# aspA, Aspartate ammonia-lyase in Pseudomonas putida

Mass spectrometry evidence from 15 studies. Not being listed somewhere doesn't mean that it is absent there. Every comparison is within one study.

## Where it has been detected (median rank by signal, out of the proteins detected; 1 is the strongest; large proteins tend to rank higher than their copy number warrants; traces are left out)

- cultured cells	rank 640 of 2000 (14 studies, middle half 420 to 940)

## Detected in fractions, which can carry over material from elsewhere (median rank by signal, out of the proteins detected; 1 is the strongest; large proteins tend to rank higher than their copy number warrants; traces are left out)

- cultured cells, membranes	rank 370 of 2400 (1 study)

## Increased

- 2-aminoethylphosphonate as sole phosphorus source vs low phosphate, in membrane-enriched fraction of cultured Pseudomonas putida BIRD-1 ΔaepXVW mutant cells: 6.9x (n=3)
- L-malate added to D-alanine vs D-alanine alone, in engineered Pseudomonas putida KT2440 strain grown in M9 minimal medium: 2.8x (n=3)
- high sugar mixture vs glucose minimal medium, evolved strain LSM1, in cells of engineered Pseudomonas putida KT2440 strains: 8.8x (n=4)
- CRISPRi PP_0368+PP_0812+PP_0813+PP_0815 vs control strain, in Pseudomonas putida KT2440 CRISPRi strains engineered for isoprenol production: 2.1x (n=3)
- CRISPRi PP_0368+PP_0812+PP_0815+PP_2136 vs control strain, in Pseudomonas putida KT2440 CRISPRi strains engineered for isoprenol production: 2.5x (n=3)
- CRISPRi PP_0812+PP_0815+PP_2136 vs control strain, in Pseudomonas putida KT2440 CRISPRi strains engineered for isoprenol production: 2.2x (n=3)
- CRISPRi PP_0813+PP_0814+PP_0815 vs control strain, in Pseudomonas putida KT2440 CRISPRi strains engineered for isoprenol production: 2.4x (n=3)
- CRISPRi PP_0814+PP_0815+PP_1506 vs control strain, in Pseudomonas putida KT2440 CRISPRi strains engineered for isoprenol production: 2.8x (n=3)
- acetate vs glucose as sole carbon source, in rhamnolipid-producing Pseudomonas putida JAG1 (KT2440 derivative) cells grown in M9 mineral medium: 1.6x (n=5)

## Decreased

- glucose with acetate vs glucose alone, in Pseudomonas putida KT2440 wild-type strain cultures: 2.3x (n=3)
- 1 g/L isoprenol vs glucose, in Pseudomonas putida KT2440 wild-type cells carrying plasmid pTE518: 2.5x (n=2)
- CRISPRi of PP_0813, PP_1769, PP_4189 vs control strain, in Pseudomonas putida KT2440 isoprenol-producing CRISPRi strains: 3.8x (n=3)